Sus scrofa Yip1 domain family member 5 (YIPF5)

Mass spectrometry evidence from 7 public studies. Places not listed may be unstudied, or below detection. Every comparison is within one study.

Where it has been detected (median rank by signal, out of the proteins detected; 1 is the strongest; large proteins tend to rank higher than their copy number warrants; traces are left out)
- pituitary gland — rank 790 of 6400 (1 study)
- jejunum — rank 1300 of 3500 (1 study)
- pancreas — rank 2000 of 6500 (2 studies, 1300 to 2800)
- ileum — rank 1600 of 3300 (1 study)
- cecum — rank 1800 of 3500 (1 study)
- longissimus dorsi muscle — rank 2600 of 5100 (1 study)
- pancreatic ductal organoids — rank 3800 of 8300 (1 study)
- liver — rank 3600 of 5600 (1 study)